PPFIA1 PTPRF interacting protein alpha 1, Gallus gallus

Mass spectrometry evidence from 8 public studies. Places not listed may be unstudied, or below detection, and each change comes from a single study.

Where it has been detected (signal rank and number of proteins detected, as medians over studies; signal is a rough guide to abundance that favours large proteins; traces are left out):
bursa of Fabricius (Gallus gallus with Reticuloendotheliosis virus)	no. 1600 of 5600 (1 study)
embryonic fibroblasts	no. 1200 of 2300 (1 study)
chondrogenic micromass culture	no. 2400 of 5900 (1 study)
brain	no. 3200 of 6300 (1 study)
DT40 cells	no. 3200 of 6100 (1 study)
midbrain	no. 3400 of 5800 (1 study)
liver	no. 3600 of 5300 (1 study)

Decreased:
day 6 vs day 1 of chondrogenic culture, in chondrogenic micromass cultures from chicken embryonic limb bud chondroprogenitor cells: 2x (n=3)

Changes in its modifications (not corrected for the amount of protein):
S239+S242 phosphorylation (A0A1D5PZN5): 4 h incubation at 37.8 °C vs diapause, in chicken embryos (blastoderm): 1.4x higher (n=3)